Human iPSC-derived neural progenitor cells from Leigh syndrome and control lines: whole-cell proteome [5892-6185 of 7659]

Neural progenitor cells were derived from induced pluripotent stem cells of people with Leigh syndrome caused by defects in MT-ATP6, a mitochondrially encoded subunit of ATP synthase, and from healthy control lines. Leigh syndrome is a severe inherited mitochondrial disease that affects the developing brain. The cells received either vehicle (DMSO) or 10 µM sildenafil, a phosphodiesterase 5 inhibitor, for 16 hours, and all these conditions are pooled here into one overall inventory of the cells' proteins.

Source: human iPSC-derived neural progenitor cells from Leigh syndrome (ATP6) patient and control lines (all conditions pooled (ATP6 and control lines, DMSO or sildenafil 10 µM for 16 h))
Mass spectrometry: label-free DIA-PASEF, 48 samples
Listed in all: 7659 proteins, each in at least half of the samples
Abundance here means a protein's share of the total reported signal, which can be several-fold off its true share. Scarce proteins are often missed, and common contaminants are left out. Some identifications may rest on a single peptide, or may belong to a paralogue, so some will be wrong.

| Gene name | Protein name | Abundance (ppm) | Found in |
| --- | --- | --- | --- |
| LIN37 | Protein lin-37 homolog | 15 | 48/48 |
| ZWINT | Outer kinetochore KNL1 complex subunit ZWINT | 15 | 48/48 |
| LRCH1 | Leucine-rich repeat and calponin homology domain-containing protein 1 | 15 | 47/48 |
| AMMECR1L | AMMECR1-like protein | 15 | 48/48 |
| DTWD1 | tRNA-uridine aminocarboxypropyltransferase 1 | 15 | 48/48 |
| USP25 | Ubiquitin carboxyl-terminal hydrolase 25 | 15 | 48/48 |
| HOMEZ | Homeobox and leucine zipper protein Homez | 15 | 47/48 |
| SEPSECS | O-phosphoseryl-tRNA(Sec) selenium transferase | 15 | 48/48 |
| PTAR1 | Protein prenyltransferase alpha subunit repeat-containing protein 1 | 15 | 48/48 |
| YY2 | Transcription factor YY2 | 15 | 45/48 |
| BECN1 | Beclin-1 | 15 | 47/48 |
| HPS3 | BLOC-2 complex member HPS3 | 15 | 48/48 |
| NUMBL | Numb-like protein | 15 | 48/48 |
| PNMA8A | Paraneoplastic antigen-like protein 8A | 15 | 48/48 |
| GTPBP8 | GTP-binding protein 8 | 15 | 48/48 |
| PRKD2 | Serine/threonine-protein kinase D2 | 15 | 48/48 |
| PI4KA | Phosphatidylinositol 4-kinase alpha | 15 | 48/48 |
| REL | Proto-oncogene c-Rel | 15 | 48/48 |
| CREB1 | Cyclic AMP-responsive element-binding protein 1 | 15 | 47/48 |
| SLC5A6 | Sodium-dependent multivitamin transporter | 15 | 37/48 |
| ZNF581 | Zinc finger protein 581 | 15 | 47/48 |
| TET1 | Methylcytosine dioxygenase TET1 | 15 | 48/48 |
| LPCAT4 | Lysophospholipid acyltransferase LPCAT4 | 15 | 45/48 |
| ZFX | Zinc finger X-chromosomal protein | 15 | 48/48 |
| HS6ST1 | Heparan-sulfate 6-O-sulfotransferase 1 | 15 | 46/48 |
| TMEM230 | Transmembrane protein 230 | 15 | 46/48 |
| ARL4A | ADP-ribosylation factor-like protein 4A | 15 | 48/48 |
| DHX35 | Probable ATP-dependent RNA helicase DHX35 | 15 | 48/48 |
| MINK1 | Misshapen-like kinase 1 | 15 | 48/48 |
| CLUAP1 | Clusterin-associated protein 1 | 15 | 48/48 |
| CARNMT1 | Carnosine N-methyltransferase | 15 | 48/48 |
| DHRS13 | Dehydrogenase/reductase SDR family member 13 | 15 | 48/48 |
| MTO1 | 5-taurinomethyluridine-[tRNA] synthase subunit MTO1, mitochondrial | 15 | 48/48 |
| CTNNAL1 | Alpha-catulin | 15 | 48/48 |
| ANKZF1 | tRNA endonuclease ANKZF1 | 15 | 48/48 |
| VPS13A | Intermembrane lipid transfer protein VPS13A | 15 | 48/48 |
| AOX1 | Aldehyde oxidase | 15 | 45/48 |
| ZFP1 | Zinc finger protein 1 homolog | 15 | 48/48 |
| MACIR | Macrophage immunometabolism regulator | 15 | 48/48 |
| SMCR8 | Guanine nucleotide exchange protein SMCR8 | 15 | 48/48 |
| SMG5 | Nonsense-mediated mRNA decay factor SMG5 | 15 | 48/48 |
| LMO4 | LIM domain transcription factor LMO4 | 15 | 48/48 |
| HECTD3 | E3 ubiquitin-protein ligase HECTD3 | 15 | 48/48 |
| XPO4 | Exportin-4 | 15 | 48/48 |
| CCN1 | CCN family member 1 | 15 | 48/48 |
| ESCO2 | N-acetyltransferase ESCO2 | 15 | 48/48 |
| PRDM16 | Histone-lysine N-methyltransferase PRDM16 | 15 | 45/48 |
| AMN1 | Protein AMN1 homolog | 15 | 48/48 |
| CBLB | E3 ubiquitin-protein ligase CBL-B | 15 | 48/48 |
| UBAC2 | Ubiquitin-associated domain-containing protein 2 | 15 | 48/48 |
| ZFYVE9 | Zinc finger FYVE domain-containing protein 9 | 15 | 48/48 |
| ZNF518B | Zinc finger protein 518B | 15 | 48/48 |
| FBXO45 | F-box/SPRY domain-containing protein 1 | 15 | 48/48 |
| TRAPPC5 | Trafficking protein particle complex subunit 5 | 15 | 48/48 |
| C1orf21 | Uncharacterized protein C1orf21 | 14 | 47/48 |
| KXD1 | KxDL motif-containing protein 1 | 14 | 48/48 |
| DIXDC1 | Dixin | 14 | 48/48 |
| TTF2 | Transcription termination factor 2 | 14 | 48/48 |
| TRIM25 | E3 ubiquitin/ISG15 ligase TRIM25 | 14 | 47/48 |
| SYTL2 | Synaptotagmin-like protein 2 | 14 | 48/48 |
| GPATCH11 | G patch domain-containing protein 11 | 14 | 48/48 |
| RALBP1 | RalA-binding protein 1 | 14 | 48/48 |
| CENPI | Centromere protein I | 14 | 48/48 |
| BMP2K | BMP-2-inducible protein kinase | 14 | 48/48 |
| LIN9 | Protein lin-9 homolog | 14 | 48/48 |
| CEP112 | Centrosomal protein of 112 kDa | 14 | 48/48 |
| SASH1 | SAM and SH3 domain-containing protein 1 | 14 | 48/48 |
| TXNL4B | Thioredoxin-like protein 4B | 14 | 46/48 |
| MAPKAPK3 | MAP kinase-activated protein kinase 3 | 14 | 48/48 |
| TTL | Tubulin--tyrosine ligase | 14 | 47/48 |
| SECISBP2 | Selenocysteine insertion sequence-binding protein 2 | 14 | 48/48 |
| USP34 | Ubiquitin carboxyl-terminal hydrolase 34 | 14 | 48/48 |
| SCAPER | S phase cyclin A-associated protein in the endoplasmic reticulum | 14 | 48/48 |
| PIAS2 | E3 SUMO-protein ligase PIAS2 | 14 | 48/48 |
| RHOU | Rho-related GTP-binding protein RhoU | 14 | 48/48 |
| MRPS18C | Small ribosomal subunit protein bS18m | 14 | 48/48 |
| LIMCH1 | LIM and calponin homology domains-containing protein 1 | 14 | 48/48 |
| KIF21B | Kinesin-like protein KIF21B | 14 | 48/48 |
| RAD17 | Cell cycle checkpoint protein RAD17 | 14 | 48/48 |
| CTSV | Cathepsin L2 | 14 | 48/48 |
| MT-CO2 | Cytochrome c oxidase subunit 2 | 14 | 45/48 |
| TRIM41 | E3 ubiquitin-protein ligase TRIM41 | 14 | 48/48 |
| H1-6 | Histone H1t | 14 | 47/48 |
| DNAJC1 | DnaJ homolog subfamily C member 1 | 14 | 48/48 |
| ZCCHC10 | Zinc finger CCHC domain-containing protein 10 | 14 | 48/48 |
| CTIF | CBP80/20-dependent translation initiation factor | 14 | 48/48 |
| RPP14 | Ribonuclease P protein subunit p14 | 14 | 48/48 |
| CASTOR2 | Cytosolic arginine sensor for mTORC1 subunit 2 | 14 | 48/48 |
| PARL | Presenilin-associated rhomboid-like protein, mitochondrial | 14 | 48/48 |
| STARD7 | StAR-related lipid transfer protein 7, mitochondrial | 14 | 48/48 |
| RIOX1 | Ribosomal oxygenase 1 | 14 | 25/48 |
| EEF1AKMT2 | EEF1A lysine methyltransferase 2 | 14 | 44/48 |
| BCLAF3 | BCLAF1 and THRAP3 family member 3 | 14 | 48/48 |
| RHOBTB3 | Rho-related BTB domain-containing protein 3 | 14 | 45/48 |
| URGCP | Up-regulator of cell proliferation | 14 | 48/48 |
| NDRG4 | Protein NDRG4 | 14 | 43/48 |
| MED26 | Mediator of RNA polymerase II transcription subunit 26 | 14 | 48/48 |
| PCNT | Pericentrin | 14 | 48/48 |
| TM9SF4 | Transmembrane 9 superfamily member 4 | 14 | 48/48 |
| NDE1 | Nuclear distribution protein nudE homolog 1 | 14 | 48/48 |
| NAF1 | H/ACA ribonucleoprotein complex non-core subunit NAF1 | 14 | 44/48 |
| EFCAB5 | EF-hand calcium-binding domain-containing protein 5 | 14 | 35/48 |
| AGPAT1 | 1-acyl-sn-glycerol-3-phosphate acyltransferase alpha | 14 | 48/48 |
| PABPC5 | Polyadenylate-binding protein 5 | 14 | 48/48 |
| POMGNT2 | Protein O-linked-mannose beta-1,4-N-acetylglucosaminyltransferase 2 | 14 | 30/48 |
| ATP7A | Copper-transporting ATPase 1 | 14 | 48/48 |
| WWOX | WW domain-containing oxidoreductase | 14 | 48/48 |
| INPP4A | Inositol polyphosphate-4-phosphatase type I A | 14 | 48/48 |
| RBM23 | Probable RNA-binding protein 23 | 14 | 48/48 |
| CDKN2AIPNL | CDKN2AIP N-terminal-like protein | 14 | 48/48 |
| UQCC1 | Ubiquinol-cytochrome c reductase complex assembly factor 1 | 14 | 48/48 |
| DDX3Y | ATP-dependent RNA helicase DDX3Y | 14 | 27/48 |
| P4HTM | Transmembrane prolyl 4-hydroxylase | 14 | 37/48 |
| ANKRD13A | Ankyrin repeat domain-containing protein 13A | 14 | 48/48 |
| GNA12 | Guanine nucleotide-binding protein subunit alpha-12 | 14 | 48/48 |
| CDON | Cell adhesion molecule-related/down-regulated by oncogenes | 14 | 48/48 |
| PARP4 | Protein mono-ADP-ribosyltransferase PARP4 | 14 | 46/48 |
| CSPG5 | Chondroitin sulfate proteoglycan 5 | 14 | 48/48 |
| HOXA2 | Homeobox protein Hox-A2 | 14 | 48/48 |
| DHRS11 | Dehydrogenase/reductase SDR family member 11 | 14 | 48/48 |
| LIN52 | Protein lin-52 homolog | 14 | 44/48 |
| GPS2 | G protein pathway suppressor 2 | 14 | 48/48 |
| ATG101 | Autophagy-related protein 101 | 14 | 48/48 |
| TINF2 | TERF1-interacting nuclear factor 2 | 14 | 48/48 |
| PRKCD | Protein kinase C delta type | 14 | 48/48 |
| MANEA | Glycoprotein endo-alpha-1,2-mannosidase | 14 | 46/48 |
| RRP36 | Ribosomal RNA processing protein 36 homolog | 14 | 48/48 |
| ZMIZ1 | Zinc finger MIZ domain-containing protein 1 | 14 | 48/48 |
| NAV2 | Neuron navigator 2 | 14 | 48/48 |
| SKIL | Ski-like protein | 14 | 48/48 |
| TAF5 | Transcription initiation factor TFIID subunit 5 | 14 | 48/48 |
| PPP1R12B | Protein phosphatase 1 regulatory subunit 12B | 14 | 48/48 |
| SNRNP48 | U11/U12 small nuclear ribonucleoprotein 48 kDa protein | 14 | 48/48 |
| ZNF711 | Zinc finger protein 711 | 14 | 48/48 |
| RTTN | Rotatin | 14 | 48/48 |
| MSMO1 | Methylsterol monooxygenase 1 | 14 | 45/48 |
| PFKFB3 | 6-phosphofructo-2-kinase/fructose-2,6-bisphosphatase 3 | 14 | 48/48 |
| AGFG2 | Arf-GAP domain and FG repeat-containing protein 2 | 14 | 47/48 |
| CHML | Rab proteins geranylgeranyltransferase component A 2 | 14 | 48/48 |
| ZSCAN25 | Zinc finger and SCAN domain-containing protein 25 | 14 | 46/48 |
| PHAF1 | Phagosome assembly factor 1 | 14 | 48/48 |
| PPP1R11 | E3 ubiquitin-protein ligase PPP1R11 | 14 | 48/48 |
| B2M | Beta-2-microglobulin | 14 | 48/48 |
| ETFRF1 | Electron transfer flavoprotein regulatory factor 1 | 14 | 47/48 |
| KCTD10 | BTB/POZ domain-containing adapter for CUL3-mediated RhoA degradation protein 3 | 14 | 48/48 |
| ABI1 | Abl interactor 1 | 14 | 48/48 |
| MINDY3 | Ubiquitin carboxyl-terminal hydrolase MINDY-3 | 14 | 47/48 |
| MUSTN1 | Musculoskeletal embryonic nuclear protein 1 | 14 | 48/48 |
| SS18L1 | Calcium-responsive transactivator | 14 | 48/48 |
| TMEM38B | Trimeric intracellular cation channel type B | 14 | 48/48 |
| DUSP14 | Dual specificity protein phosphatase 14 | 14 | 46/48 |
| NUDT1 | Oxidized purine nucleoside triphosphate hydrolase | 14 | 48/48 |
| SESN1 | Sestrin-1 | 14 | 44/48 |
| TBCEL | Tubulin-specific chaperone cofactor E-like protein | 14 | 48/48 |
| UBXN2B | UBX domain-containing protein 2B | 14 | 48/48 |
| UBR1 | E3 ubiquitin-protein ligase UBR1 | 14 | 48/48 |
| MCF2L | Guanine nucleotide exchange factor DBS | 14 | 48/48 |
| CENPT | Centromere protein T | 14 | 47/48 |
| RBMS2 | RNA-binding motif, single-stranded-interacting protein 2 | 14 | 48/48 |
| BCORL1 | BCL-6 corepressor-like protein 1 | 14 | 48/48 |
| FHOD3 | FH1/FH2 domain-containing protein 3 | 14 | 48/48 |
| TAF1D | TATA box-binding protein-associated factor RNA polymerase I subunit D | 14 | 44/48 |
| ZNF627 | Zinc finger protein 627 | 14 | 47/48 |
| ENTPD5 | Nucleoside diphosphate phosphatase ENTPD5 | 14 | 48/48 |
| IKBKB | Inhibitor of nuclear factor kappa-B kinase subunit beta | 14 | 48/48 |
| ZFP64 | Zinc finger protein 64 | 14 | 48/48 |
| SLC25A19 | Mitochondrial thiamine pyrophosphate carrier | 14 | 48/48 |
| TNRC6A | Trinucleotide repeat-containing gene 6A protein | 14 | 48/48 |
| CXXC5 | CXXC-type zinc finger protein 5 | 14 | 48/48 |
| PITPNC1 | Cytoplasmic phosphatidylinositol transfer protein 1 | 14 | 48/48 |
| MEA1 | Male-enhanced antigen 1 | 14 | 47/48 |
| MMAA | Methylmalonic aciduria type A protein, mitochondrial | 14 | 48/48 |
| MAPKAPK5 | MAP kinase-activated protein kinase 5 | 14 | 48/48 |
| PDPK1 | 3-phosphoinositide-dependent protein kinase 1 | 14 | 48/48 |
| VPS26C | Vacuolar protein sorting-associated protein 26C | 14 | 48/48 |
| CALCOCO2 | Calcium-binding and coiled-coil domain-containing protein 2 | 14 | 48/48 |
| FBXW9 | F-box/WD repeat-containing protein 9 | 14 | 47/48 |
| NDST1 | Bifunctional heparan sulfate N-deacetylase/N-sulfotransferase 1 | 14 | 48/48 |
| MALSU1 | Mitochondrial assembly of ribosomal large subunit protein 1 | 14 | 46/48 |
| TMEM181 | Transmembrane protein 181 | 14 | 47/48 |
| MAN2A1 | Alpha-mannosidase 2 | 14 | 48/48 |
| REV1 | DNA repair protein REV1 | 14 | 27/48 |
| POLR3H | DNA-directed RNA polymerase III subunit RPC8 | 14 | 43/48 |
| PRKX | cAMP-dependent protein kinase catalytic subunit PRKX | 14 | 48/48 |
| TMEM177 | Transmembrane protein 177 | 14 | 45/48 |
| TCTN2 | Tectonic-2 | 14 | 48/48 |
| PTOV1 | Prostate tumor-overexpressed gene 1 protein | 14 | 48/48 |
| VRK3 | Serine/threonine-protein kinase VRK3 | 14 | 48/48 |
| ZNF91 | Zinc finger protein 91 | 14 | 48/48 |
| ARHGAP19 | Rho GTPase-activating protein 19 | 14 | 48/48 |
| ACTA1 | Actin, alpha skeletal muscle | 14 | 35/48 |
| ZNF710 | Zinc finger protein 710 | 14 | 48/48 |
| KLHL11 | Kelch-like protein 11 | 14 | 48/48 |
| ALG3 | Dol-P-Man:Man(5)GlcNAc(2)-PP-Dol alpha-1,3-mannosyltransferase | 14 | 48/48 |
| ADCY9 | Adenylate cyclase type 9 | 14 | 47/48 |
| MDP1 | Magnesium-dependent phosphatase 1 | 14 | 48/48 |
| MTMR3 | Phosphatidylinositol-3,5-bisphosphate 3-phosphatase MTMR3 | 14 | 48/48 |
| AKAP7 |  | 14 | 42/48 |
| CCDC138 | Coiled-coil domain-containing protein 138 | 14 | 47/48 |
| UBE2D3 | Ubiquitin-conjugating enzyme E2 D3 | 14 | 48/48 |
| GTF3C6 | General transcription factor 3C polypeptide 6 | 13 | 48/48 |
| VHL | von Hippel-Lindau disease tumor suppressor | 13 | 47/48 |
| ZNF92 | Zinc finger protein 92 | 13 | 48/48 |
| SIPA1L3 | Signal-induced proliferation-associated 1-like protein 3 | 13 | 48/48 |
| TBCK | TBC domain-containing protein kinase-like protein | 13 | 48/48 |
| KIF16B | Kinesin-like protein KIF16B | 13 | 48/48 |
| IFT88 | Intraflagellar transport protein 88 homolog | 13 | 48/48 |
| CNKSR2 | Connector enhancer of kinase suppressor of ras 2 | 13 | 41/48 |
| C17orf75 | Protein Njmu-R1 | 13 | 48/48 |
| TMEM135 | Transmembrane protein 135 | 13 | 43/48 |
| TMEM256 | Transmembrane protein 256 | 13 | 44/48 |
| LIMK2 | LIM domain kinase 2 | 13 | 48/48 |
| RYBP | RING1 and YY1-binding protein | 13 | 48/48 |
| AFAP1 | Actin filament-associated protein 1 | 13 | 48/48 |
| MCM10 | Protein MCM10 homolog | 13 | 48/48 |
| CRLF3 | Cytokine receptor-like factor 3 | 13 | 46/48 |
| TPST1 | Protein-tyrosine sulfotransferase 1 | 13 | 47/48 |
| COQ8A | Atypical kinase COQ8A, mitochondrial | 13 | 48/48 |
| DYNC2I2 | Cytoplasmic dynein 2 intermediate chain 2 | 13 | 48/48 |
| CELF3 | CUGBP Elav-like family member 3 | 13 | 45/48 |
| RFT1 | Man(5)GlcNAc(2)-PP-dolichol translocation protein RFT1 | 13 | 46/48 |
| FAM76A | Protein FAM76A | 13 | 48/48 |
| MEMO1 | Protein MEMO1 | 13 | 48/48 |
| PUS3 | tRNA pseudouridine(38/39) synthase | 13 | 48/48 |
| MTRF1L | Peptide chain release factor 1-like, mitochondrial | 13 | 48/48 |
| MELK | Maternal embryonic leucine zipper kinase | 13 | 48/48 |
| OTULINL | Inactive ubiquitin thioesterase OTULINL | 13 | 42/48 |
| SYT11 | Synaptotagmin-11 | 13 | 48/48 |
| TEX261 | Protein TEX261 | 13 | 46/48 |
| OSBPL5 | Oxysterol-binding protein-related protein 5 | 13 | 48/48 |
| SAC3D1 | SAC3 domain-containing protein 1 | 13 | 48/48 |
| TIGD2 | Tigger transposable element-derived protein 2 | 13 | 48/48 |
| IFT43 | Intraflagellar transport protein 43 homolog | 13 | 48/48 |
| ZNF444 | Zinc finger protein 444 | 13 | 46/48 |
| MSL2 | E3 ubiquitin-protein ligase MSL2 | 13 | 48/48 |
| BAD | Bcl2-associated agonist of cell death | 13 | 48/48 |
| ALG13 | UDP-N-acetylglucosamine transferase subunit ALG13 | 13 | 48/48 |
| THADA | tRNA (32-2'-O)-methyltransferase regulator THADA | 13 | 48/48 |
| C9orf85 | Uncharacterized protein C9orf85 | 13 | 46/48 |
| TAF1 | Transcription initiation factor TFIID subunit 1 | 13 | 48/48 |
| RNF14 | E3 ubiquitin-protein ligase RNF14 | 13 | 48/48 |
| GNG12 | Guanine nucleotide-binding protein G(I)/G(S)/G(O) subunit gamma-12 | 13 | 48/48 |
| TATDN2 | 3'-5' RNA nuclease TATDN2 | 13 | 47/48 |
| BTN2A1 | Butyrophilin subfamily 2 member A1 | 13 | 47/48 |
| SPATA13 | Spermatogenesis-associated protein 13 | 13 | 48/48 |
| CGN | Cingulin | 13 | 48/48 |
| FGFR1OP2 | FGFR1 oncogene partner 2 | 13 | 48/48 |
| UACA | Uveal autoantigen with coiled-coil domains and ankyrin repeats | 13 | 48/48 |
| RECQL5 | ATP-dependent DNA helicase Q5 | 13 | 47/48 |
| AHNAK2 | Protein AHNAK2 | 13 | 42/48 |
| KIAA0930 | Uncharacterized protein KIAA0930 | 13 | 48/48 |
| POLI | DNA polymerase iota | 13 | 48/48 |
| PDK1 | [Pyruvate dehydrogenase (acetyl-transferring)] kinase isozyme 1, mitochondrial | 13 | 48/48 |
| RAPGEF2 | Rap guanine nucleotide exchange factor 2 | 13 | 48/48 |
| SRSF8 | Serine/arginine-rich splicing factor 8 | 13 | 45/48 |
| EPDR1 | Mammalian ependymin-related protein 1 | 13 | 46/48 |
| FLNC | Filamin-C | 13 | 47/48 |
| RPUSD2 | Pseudouridylate synthase RPUSD2 | 13 | 48/48 |
| FAM221A | Protein FAM221A | 13 | 48/48 |
| ANKRD16 | Ankyrin repeat domain-containing protein 16 | 13 | 48/48 |
| ZNF35 | Zinc finger protein 35 | 13 | 48/48 |
| ACYP2 | Acylphosphatase-2 | 13 | 48/48 |
| UBE2E1 | Ubiquitin-conjugating enzyme E2 E1 | 13 | 48/48 |
| PPP6R2 | Serine/threonine-protein phosphatase 6 regulatory subunit 2 | 13 | 48/48 |
| ZSCAN29 | Zinc finger and SCAN domain-containing protein 29 | 13 | 48/48 |
| CEP162 | Centrosomal protein of 162 kDa | 13 | 48/48 |
| INPP5A | Inositol polyphosphate-5-phosphatase A | 13 | 48/48 |
| GYG2 | Glycogenin-2 | 13 | 47/48 |
| DDHD1 | Phospholipase DDHD1 | 13 | 44/48 |
| KMT5B | Histone-lysine N-methyltransferase KMT5B | 13 | 47/48 |
| SPICE1 | Spindle and centriole-associated protein 1 | 13 | 48/48 |
| DAB1 | Disabled homolog 1 | 13 | 47/48 |
| CDKN1B | Cyclin-dependent kinase inhibitor 1B | 13 | 44/48 |
| GEN1 | Flap endonuclease GEN homolog 1 | 13 | 48/48 |
| BRCA2 | Breast cancer type 2 susceptibility protein | 13 | 48/48 |
| ABCB10 | ATP-binding cassette sub-family B member 10, mitochondrial | 13 | 47/48 |
| HGH1 | Protein HGH1 homolog | 13 | 41/48 |
| ZBTB48 | Zinc finger and BTB domain-containing protein 48 | 13 | 46/48 |
| NAP1L5 | Nucleosome assembly protein 1-like 5 | 13 | 48/48 |
| ANKRD46 | Ankyrin repeat domain-containing protein 46 | 13 | 48/48 |
| TNKS | Poly [ADP-ribose] polymerase tankyrase-1 | 13 | 48/48 |
| JRKL | Jerky protein homolog-like | 13 | 45/48 |
| UEVLD | Ubiquitin-conjugating enzyme E2 variant 3 | 13 | 48/48 |
| FBXO21 | F-box only protein 21 | 13 | 48/48 |
| ANAPC11 | Anaphase-promoting complex subunit 11 | 13 | 48/48 |
| INPP1 | Inositol polyphosphate 1-phosphatase | 13 | 47/48 |
| SLC20A1 | Sodium-dependent phosphate transporter 1 | 13 | 47/48 |
| NGFR | Tumor necrosis factor receptor superfamily member 16 | 13 | 48/48 |
| DGCR2 | Integral membrane protein DGCR2/IDD | 13 | 47/48 |
| RAB32 | Ras-related protein Rab-32 | 13 | 42/48 |
| RAB43 | Ras-related protein Rab-43 | 13 | 48/48 |
| TRIT1 | tRNA dimethylallyltransferase | 13 | 48/48 |
| SIK3 | Serine/threonine-protein kinase SIK3 | 13 | 48/48 |
| ARL4C | ADP-ribosylation factor-like protein 4C | 13 | 48/48 |